## Proteins of membrane-enriched retina from adult wild-type male mice [1-220 of 4191]

Retinas from adult wild-type male mice were lysed and enriched for membrane and synaptic proteins by two centrifugation steps. The proteins were then separated on a gel, digested in-gel with trypsin and measured by label-free data-independent mass spectrometry. These animals are the controls for mouse models of X-linked congenital stationary night blindness type 2, which is caused by variants in Cacna1f, the gene encoding the photoreceptor L-type calcium channel Cav1.4.

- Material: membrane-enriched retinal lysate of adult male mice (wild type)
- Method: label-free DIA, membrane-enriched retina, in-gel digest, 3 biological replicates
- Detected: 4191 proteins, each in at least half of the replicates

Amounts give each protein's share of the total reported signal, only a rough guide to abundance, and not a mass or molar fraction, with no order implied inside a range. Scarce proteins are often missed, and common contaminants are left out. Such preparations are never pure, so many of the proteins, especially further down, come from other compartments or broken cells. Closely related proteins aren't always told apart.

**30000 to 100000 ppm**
- Gapdh  known location: cytoplasm and cytosol
- Rho  known location: membrane and cell projection
- Sag  known location: cell projection and cilium

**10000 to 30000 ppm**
- Atp1a3  known location: cell membrane
- Atp5f1a  known location: mitochondrion and cell membrane
- Atp5f1b  known location: mitochondrion
- Pkm  known location: cytoplasm and nucleus
- Slc25a4  known location: mitochondrion and membrane

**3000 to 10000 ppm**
- Actb/Actg1  known location: cytoplasm and cytoskeleton
- Aldoa  known location: cytoplasm and myofibril
- Atp1b1  known location: cell membrane and apical cell membrane
- Ckb  known location: cytoplasm and cytosol
- Eef1a1  known location: cytoplasm and nucleus
- Eno1  known location: cytoplasm and cell membrane
- Glul  known location: cytoplasm and cytosol
- Gnat1  known location: cell projection and cilium
- Gnb1
- Got2  known location: mitochondrion and cell membrane
- Hk1  known location: mitochondrion and cytoplasm
- Hnrnpa2b1  known location: nucleus and nucleoplasm
- Hnrnpk  known location: cytoplasm and nucleus
- Hnrnpu  known location: nucleus and chromosome
- Hspa8  known location: cytoplasm and melanosome
- Ldha  known location: cytoplasm
- Ncam1  known location: cell membrane
- Prph2  known location: membrane and cell projection
- Rom1  known location: photoreceptor inner segment membrane and photoreceptor outer segment membrane
- Rps27a  known location: cytoplasm and nucleus
- Rs1  known location: secreted and cell membrane
- Slc25a5  known location: mitochondrion and membrane
- Stxbp1  known location: cytoplasm and cytosol
- Tuba1a  known location: cytoplasm and cytoskeleton
- Tuba4a  known location: cytoplasm and cytoskeleton
- Tubb4b  known location: cytoplasm and cytoskeleton

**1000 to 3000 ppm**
- Abca4  known location: membrane and endoplasmic reticulum
- Abcb6  known location: cell membrane and mitochondrion
- Aco2  known location: mitochondrion
- Alb  known location: secreted
- Atp1a1  known location: cell membrane and basolateral cell membrane
- Atp5pb  known location: mitochondrion
- Atp5po  known location: mitochondrion
- Atp6v0a1  known location: cytoplasmic vesicle and clathrin-coated vesicle membrane
- Atp6v0d1  known location: membrane and lysosome
- Atp6v1a  known location: cytoplasm and cytosol
- Atp6v1b2  known location: apical cell membrane and melanosome
- Basp1  known location: cell membrane and cell projection
- Bsg  known location: cell membrane and photoreceptor inner segment
- Calr  known location: endoplasmic reticulum and cytoplasm
- Cct3  known location: cytoplasm
- Cct8  known location: cytoplasm and cytoskeleton
- Ckmt1  known location: mitochondrion
- Cltc  known location: cytoplasmic vesicle membrane and membrane
- Cryaa  known location: cytoplasm and nucleus
- Cs  known location: mitochondrion
- Cyc1  known location: mitochondrion
- Ddx39b  known location: nucleus and cytoplasm
- Ddx5  known location: nucleus and nucleolus
- Dld  known location: mitochondrion and nucleus
- Dlst  known location: mitochondrion and nucleus
- Dnm1  known location: cell membrane and membrane
- Dpysl2  known location: cytoplasm and cytosol
- Dpysl3  known location: cytoplasm and cell projection
- Eef2  known location: cytoplasm and nucleus
- Gfap  known location: cytoplasm
- Gls  known location: mitochondrion and cytoplasm
- Gnao1  known location: cell membrane and membrane
- Grk1  known location: membrane and cell projection
- H2ac4/H2ac6/H2ac7/…  known location: nucleus and chromosome
- H3-5/H3c1/H3c2/…  known location: nucleus and chromosome
- H4c1  known location: nucleus and chromosome
- Hnrnpa1  known location: nucleus and cytoplasm
- Hnrnpc  known location: nucleus
- Hnrnpd  known location: nucleus and cytoplasm
- Hnrnph1  known location: nucleus and nucleoplasm
- Hnrnpl  known location: nucleus and nucleoplasm
- Hnrnpm  known location: nucleus
- Hsp90aa1  known location: nucleus and cytoplasm
- Hspa5  known location: endoplasmic reticulum and melanosome
- Hspa9  known location: mitochondrion and nucleus
- Hspd1  known location: mitochondrion
- Iars2  known location: mitochondrion
- Impg1  known location: cell projection and cilium
- Mdh2  known location: mitochondrion
- Me1  known location: cytoplasm
- Mtco2  known location: mitochondrion
- Ndufs1  known location: mitochondrion
- Nono  known location: nucleus and nucleolus
- Nsf  known location: cytoplasm
- Pfkl  known location: cytoplasm
- Pfkp  known location: cytoplasm
- Pgam1
- Pgk1  known location: cytoplasm and cytosol
- Rab3a  known location: cytoplasm and cytosol
- Rgs9  known location: membrane
- Rpsa  known location: cell membrane and cytoplasm
- Rtn3  known location: endoplasmic reticulum and Golgi
- Rtn4  known location: endoplasmic reticulum and cell membrane
- Sfpq  known location: nucleus and cytoplasm
- Sfxn3  known location: mitochondrion
- Slc12a5  known location: cell membrane and cell projection
- Slc17a7  known location: cytoplasmic vesicle and secretory vesicle
- Slc1a3  known location: cell membrane
- Slc25a11  known location: mitochondrion
- Slc25a12  known location: mitochondrion
- Slc25a22  known location: mitochondrion
- Slc25a3  known location: mitochondrion
- Slc2a1  known location: cell membrane and photoreceptor inner segment
- Sv2a  known location: presynapse and cytoplasmic vesicle
- Syngr1  known location: cytoplasmic vesicle and secretory vesicle
- Syp  known location: cytoplasmic vesicle and secretory vesicle
- Syt1  known location: cytoplasmic vesicle and secretory vesicle membrane
- Tkt
- Tubb2a  known location: cytoplasm and cytoskeleton
- Tubb3  known location: cytoplasm and cytoskeleton
- Tubb5  known location: cytoplasm and cytoskeleton
- Uqcrc1  known location: mitochondrion
- Vapb  known location: endoplasmic reticulum
- Vcp  known location: cytoplasm and cytosol
- Vdac1  known location: mitochondrion and cell membrane
- Vdac2  known location: mitochondrion and membrane
- Vdac3  known location: mitochondrion and membrane
- Vim  known location: cytoplasm and cytoskeleton
- Vps35  known location: cytoplasm and membrane

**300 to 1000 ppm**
- Acp1  known location: cytoplasm
- Acsl6  known location: mitochondrion and peroxisome
- Ap2a2  known location: cell membrane and membrane
- Ap2m1  known location: cell membrane and membrane
- Atp1b2  known location: cell membrane
- Atp5f1c  known location: mitochondrion
- Atp5pd  known location: mitochondrion
- Atp6v1e1  known location: apical cell membrane and cytoplasmic vesicle
- Auh  known location: mitochondrion
- Bbs7  known location: cell projection and cilium membrane
- Ca14  known location: membrane
- Ca2  known location: cytoplasm and cell membrane
- Cadm2  known location: cell membrane and synapse
- Cct7  known location: cytoplasm
- Cirbp  known location: nucleus and nucleoplasm
- Cnga1  known location: cell membrane
- Cox4i1  known location: mitochondrion
- Cpne6  known location: cytoplasm and cell membrane
- Ddx1  known location: nucleus and cytoplasm
- Dhx9  known location: nucleus and nucleoplasm
- Dlat  known location: mitochondrion
- Eef1d  known location: nucleus
- Elavl1  known location: cytoplasm and nucleus
- Epb41l2  known location: cytoplasm and cytoskeleton
- Farsb  known location: cytoplasm
- Ganab  known location: endoplasmic reticulum and Golgi
- Glud1  known location: mitochondrion and endoplasmic reticulum
- Gnai2  known location: cytoplasm and cytoskeleton
- Gnb3
- Got1  known location: cytoplasm
- Gpi  known location: cytoplasm and secreted
- Grm2  known location: cell membrane and synapse
- Gucy2e  known location: photoreceptor outer segment membrane and endoplasmic reticulum
- H2bc7/H2bc14/H2bc3/…  known location: nucleus and chromosome
- Hk2  known location: mitochondrion and cytoplasm
- Hnrnpa3  known location: nucleus
- Hsp90b1  known location: endoplasmic reticulum and sarcoplasmic reticulum lumen
- Idh3a  known location: mitochondrion
- Idh3g  known location: mitochondrion
- Ilf3  known location: nucleus and nucleolus
- Immt  known location: mitochondrion
- Impg2  known location: photoreceptor outer segment membrane and photoreceptor inner segment membrane
- Khsrp  known location: nucleus and cytoplasm
- Lin7a  known location: cell membrane and basolateral cell membrane
- Lsamp  known location: cell membrane
- Map1b  known location: cytoplasm and cytoskeleton
- Marf1  known location: peroxisome
- Matr3  known location: nucleus
- Myef2  known location: nucleus
- Ndufs2  known location: mitochondrion
- Nptn  known location: cell membrane and postsynaptic density
- Ogdh  known location: mitochondrion and nucleus
- Opn1sw  known location: cell membrane and photoreceptor inner segment
- Pcbp3  known location: cytoplasm
- Pde6b  known location: membrane and cell projection
- Pdha1  known location: mitochondrion
- Pdhb  known location: mitochondrion
- Pdia3  known location: endoplasmic reticulum and melanosome
- Phb2  known location: mitochondrion and cytoplasm
- Prps1
- Rbm14  known location: nucleus and nucleolus
- Rbmxl1  known location: nucleus
- Rbp3  known location: secreted and extracellular space
- Rgs9bp  known location: membrane
- Rpl12  known location: cytoplasm
- Rpl27a  known location: cytoplasm
- Rpl4  known location: cytoplasm
- Rpl8  known location: cytoplasm
- Rps2  known location: cytoplasm and nucleus
- Rps3  known location: cytoplasm and nucleus
- Rps4x  known location: cytoplasm and nucleus
- Rps9  known location: cytoplasm and nucleus
- Septin11  known location: cytoplasm and cytoskeleton
- Slc24a1  known location: cell membrane
- Slc25a46  known location: mitochondrion
- Slc32a1  known location: cytoplasmic vesicle membrane and presynapse
- Slc3a2  known location: apical cell membrane and cell membrane
- Slc6a11  known location: cell membrane
- Snap25  known location: cytoplasm and perinuclear region
- Sod2  known location: mitochondrion
- Srsf3  known location: nucleus and cytoplasm
- Srsf4  known location: nucleus
- Srsf7  known location: nucleus and cytoplasm
- Stx1b  known location: membrane
- Stx3  known location: membrane and photoreceptor inner segment
- Sucla2  known location: mitochondrion
- Sv2b  known location: cytoplasmic vesicle and secretory vesicle
- Syncrip  known location: nucleus and nucleoplasm
- Tcp1  known location: cytoplasm and cytosol
- Tpi1  known location: cytoplasm
- Trappc10  known location: Golgi
- Tubb4a  known location: cytoplasm and cytoskeleton
- Tufm  known location: mitochondrion
- U2af1  known location: nucleus
- Uqcrc2  known location: mitochondrion
- Vwa8  known location: mitochondrion
- Ywhaz  known location: cytoplasm and melanosome

Rod phototransduction and outer segment proteins rank near the top, among them S-arrestin, rhodopsin, peripherin-2, Rom1 and rod transducin alpha, together with glycolytic enzymes and mitochondrial ATP synthase. The neuronal sodium/potassium pump alpha-3 and the Müller glia enzyme glutamine synthetase are also prominent. Because of the centrifugation enrichment, the list is biased toward membrane-associated proteins and does not represent whole-retina composition.